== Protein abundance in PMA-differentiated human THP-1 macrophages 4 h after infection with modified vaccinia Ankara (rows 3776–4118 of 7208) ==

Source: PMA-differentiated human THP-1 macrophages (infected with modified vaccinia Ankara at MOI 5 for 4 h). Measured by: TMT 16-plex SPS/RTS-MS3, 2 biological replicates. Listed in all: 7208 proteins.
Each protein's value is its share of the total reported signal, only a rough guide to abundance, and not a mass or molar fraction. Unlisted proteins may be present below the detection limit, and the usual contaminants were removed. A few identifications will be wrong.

GRK6: 67 ppm; SERPINF1: 67 ppm; FIS1: 67 ppm; DNTTIP1: 67 ppm; NDUFS6: 67 ppm; MTFR1L: 67 ppm; DTD1: 67 ppm; MAGED2: 67 ppm; TTC28: 67 ppm; RASSF2: 66 ppm; DGKD: 66 ppm; UROD: 66 ppm; GUK1: 66 ppm; ATP7A: 66 ppm; TRIM32: 66 ppm; RNF113A: 66 ppm; METTL3: 66 ppm; VPS37A: 66 ppm; MRPL2: 66 ppm; UACA: 66 ppm; UBAC1: 66 ppm; POLR1G: 66 ppm; PPP1R21: 66 ppm; AVL9: 66 ppm; SENP1: 66 ppm; NME3: 66 ppm; AARSD1: 66 ppm; SELENOF: 66 ppm; PARVB: 66 ppm; KIFBP: 66 ppm.
KAT7: 66 ppm; EDC3: 66 ppm; P2RX4: 66 ppm; HVCN1: 66 ppm; TAF7: 66 ppm; CRK: 66 ppm; CCDC6: 66 ppm; CSNK2B: 66 ppm; NUCKS1: 66 ppm; MAPKAP1: 66 ppm; CHTOP: 65 ppm; UBE2V1: 65 ppm; CFDP1: 65 ppm; FAR2: 65 ppm; H1-4: 65 ppm; ARSA: 65 ppm; LARP1B: 65 ppm; PHF5A: 65 ppm; ALS2: 65 ppm; OPG045 from Vaccinia virus: 65 ppm; FBXO9: 65 ppm; RBKS: 65 ppm; DNMBP: 65 ppm; NDUFB3: 65 ppm; POLG: 65 ppm; MORF4L1: 65 ppm; ARPIN: 65 ppm; RBSN: 65 ppm; MAD1L1: 65 ppm; PTRH2: 65 ppm.
HOMER1: 65 ppm; GLCCI1: 65 ppm; CARD6: 65 ppm; USP40: 65 ppm; MKRN2: 65 ppm; POMGNT1: 65 ppm; CNOT7: 65 ppm; VAPB: 65 ppm; AGO1: 65 ppm; UBQLN1: 65 ppm; DSCC1: 65 ppm; MVA047 from Vaccinia virus: 64 ppm; SMPD4: 64 ppm; TOP2A: 64 ppm; BCAS3: 64 ppm; EDRF1: 64 ppm; TMCO3: 64 ppm; ZC3H14: 64 ppm; TIMM50: 64 ppm; USP20: 64 ppm; TRIM26: 64 ppm; ITPR2: 64 ppm; FKBP1A: 64 ppm; LAMTOR3: 64 ppm; CARS2: 64 ppm; AGTPBP1: 64 ppm; ANKMY2: 64 ppm; ERCC6L: 64 ppm; ITGB7: 64 ppm; ARHGAP31: 64 ppm.
ZNF598: 64 ppm; TRIT1: 64 ppm; PSMB4: 64 ppm; EHMT2: 64 ppm; PCTP: 64 ppm; RDH14: 64 ppm; XPR1: 64 ppm; DMAP1: 64 ppm; METTL14: 64 ppm; NSRP1: 64 ppm; GPX4: 63 ppm; MPHOSPH6: 63 ppm; SPCS2: 63 ppm; SSR4: 63 ppm; ADPRS: 63 ppm; RAB1B: 63 ppm; GTF2H1: 63 ppm; RPP40: 63 ppm; PPCDC: 63 ppm; GTF2E1: 63 ppm; ATP11B: 63 ppm; NCKIPSD: 63 ppm; CBX8: 63 ppm; RRAGB: 63 ppm; UQCRQ: 63 ppm; NDUFAF7: 63 ppm; RUSF1: 63 ppm; MRPS6: 63 ppm; GGT2P: 63 ppm; DHRS7B: 63 ppm.
ELL: 63 ppm; RELA: 63 ppm; NAT1: 63 ppm; MRPS30: 63 ppm; SRSF11: 63 ppm; SLC25A22: 63 ppm; CLCN7: 63 ppm; RFTN1: 62 ppm; TIMM9: 62 ppm; FLJ45252: 62 ppm; NOL9: 62 ppm; CASP8: 62 ppm; ABCB4: 62 ppm; MTF2: 62 ppm; BRWD1: 62 ppm; MBD2: 62 ppm; GORASP2: 62 ppm; UBXN7: 62 ppm; CIAPIN1: 62 ppm; WNK1: 62 ppm; INPP4A: 62 ppm; CNOT6L: 62 ppm; EHMT1: 62 ppm; BAG5: 62 ppm; VTI1B: 62 ppm; DTNA: 62 ppm; SNX17: 62 ppm; BABAM1: 62 ppm; PDLIM5: 62 ppm; NDRG3: 62 ppm.
RPP30: 61 ppm; NCAPD3: 61 ppm; LIN7A: 61 ppm; MAN2C1: 61 ppm; TIMM10: 61 ppm; TXLNB: 61 ppm; TBL1X: 61 ppm; LAMTOR2: 61 ppm; RRAS: 61 ppm; DAAM1: 61 ppm; METTL1: 61 ppm; TRAF5: 61 ppm; PCCB: 61 ppm; KMT2D: 61 ppm; FYB1: 61 ppm; NDUFB6: 61 ppm; PPM1H: 61 ppm; CROCC: 61 ppm; PFDN4: 61 ppm; CACUL1: 61 ppm; TPRKB: 61 ppm; NHLRC3: 61 ppm; GPATCH1: 61 ppm; DCUN1D5: 61 ppm; OPTN: 61 ppm; SCAMP2: 61 ppm; SELENOH: 61 ppm; PYCR3: 61 ppm; GID4: 61 ppm; CEP131: 61 ppm.
IFIT5: 61 ppm; LUC7L: 61 ppm; PDPK1: 61 ppm; PIP4K2A: 61 ppm; MAP7D3: 61 ppm; GSDME: 61 ppm; CASP10: 61 ppm; ALG1: 61 ppm; OTUD7B: 61 ppm; DCTD: 61 ppm; ZNF618: 61 ppm; CEP152: 61 ppm; GATAD2B: 60 ppm; ASCC2: 60 ppm; PHKB: 60 ppm; NUDCD2: 60 ppm; DBR1: 60 ppm; TRIM2: 60 ppm; PRCC: 60 ppm; VPS50: 60 ppm; SAMD4B: 60 ppm; STAM2: 60 ppm; IPO11: 60 ppm; CRTC2: 60 ppm; MVA020 from Vaccinia virus: 60 ppm; MAPK9: 60 ppm; POLR2L: 60 ppm; L3HYPDH: 60 ppm; SQSTM1: 60 ppm; CLEC16A: 60 ppm.
ITPRIP: 60 ppm; RALGAPA1: 60 ppm; NDUFB9: 60 ppm; IGFBP3: 60 ppm; ADD3: 60 ppm; PYCARD: 60 ppm; RALGAPB: 60 ppm; MICALL2: 59 ppm; VPS26C: 59 ppm; UBXN4: 59 ppm; SULT1A1: 59 ppm; RNPS1: 59 ppm; FBXO38: 59 ppm; KLHL11: 59 ppm; EPDR1: 59 ppm; RIT1: 59 ppm; EXOSC5: 59 ppm; XIAP: 59 ppm; GAR1: 59 ppm; TOR1B: 59 ppm; TTI1: 59 ppm; LBR: 59 ppm; NUP43: 59 ppm; MYLK: 59 ppm; PBX2: 59 ppm; ING3: 59 ppm; NUP35: 59 ppm; OSTC: 59 ppm; MVA127L from Vaccinia virus: 59 ppm; SCFD2: 59 ppm.
PNPO: 59 ppm; SNX18: 59 ppm; PANX1: 59 ppm; INIP: 59 ppm; CDYL: 59 ppm; OFD1: 59 ppm; MYSM1: 59 ppm; FOS: 59 ppm; ALDH5A1: 59 ppm; NUDT16L1: 59 ppm; NOTCH1: 59 ppm; GTF3C2: 58 ppm; PROS1: 58 ppm; BCKDHA: 58 ppm; ORC3: 58 ppm; NT5C3A: 58 ppm; USP32: 58 ppm; PSTPIP2: 58 ppm; NDUFA11: 58 ppm; OCIAD1: 58 ppm; YES1: 58 ppm; UCK2: 58 ppm; CEBPB: 58 ppm; CANT1: 58 ppm; OXSM: 58 ppm; SHMT1: 58 ppm; ANKIB1: 58 ppm; SLX9: 58 ppm; LRWD1: 58 ppm; EXOSC6: 58 ppm.
DYRK1A: 58 ppm; PIP4P1: 58 ppm; ACVR2A: 58 ppm; MCRIP1: 58 ppm; ZNF280C: 58 ppm; TBC1D22A: 58 ppm; MGAT2: 58 ppm; NLRP3: 58 ppm; GID8: 58 ppm; EIF2AK3: 58 ppm; DHODH: 58 ppm; ARMH3: 57 ppm; NUP58: 57 ppm; RBM3: 57 ppm; SLC2A5: 57 ppm; TSC1: 57 ppm; GPALPP1: 57 ppm; COA6: 57 ppm; NDUFA6: 57 ppm; ATP5IF1: 57 ppm; EGLN1: 57 ppm; GNA15: 57 ppm; TMEM209: 57 ppm; MRPS24: 57 ppm; TMUB2: 57 ppm; VPS52: 57 ppm; SSH1: 57 ppm; HLA-E: 57 ppm; FGGY: 57 ppm; PSPH: 57 ppm.
WDR7: 57 ppm; NDRG2: 57 ppm; ALG8: 57 ppm; ITGA3: 57 ppm; PPM1F: 57 ppm; ATE1: 57 ppm; ACTR5: 57 ppm; VSIR: 57 ppm; IRAK3: 57 ppm; ZNG1F: 57 ppm; FHL2: 57 ppm; PEX11B: 57 ppm; PDE4DIP: 57 ppm; EPPK1: 57 ppm; METAP2: 57 ppm; ZNF451: 57 ppm; MMS22L: 57 ppm; RUNX2: 57 ppm; UFM1: 57 ppm; ALYREF: 57 ppm; PHACTR2: 57 ppm; PARP12: 57 ppm; TAF5: 57 ppm; NMRAL1: 57 ppm; GIPC3: 57 ppm; WDHD1: 57 ppm; KDM4C: 57 ppm; DHCR24: 57 ppm; GHITM: 57 ppm; TIMP3: 56 ppm.
UBE2Z: 56 ppm; FLAD1: 56 ppm; INPP5B: 56 ppm; TPM2: 56 ppm; BNIP1: 56 ppm; SECISBP2L: 56 ppm; MRPL40: 56 ppm; NCKAP1: 56 ppm; NAA30: 56 ppm; MRPS22: 56 ppm; DDRGK1: 56 ppm; UBASH3B: 56 ppm; SULT1A2: 56 ppm.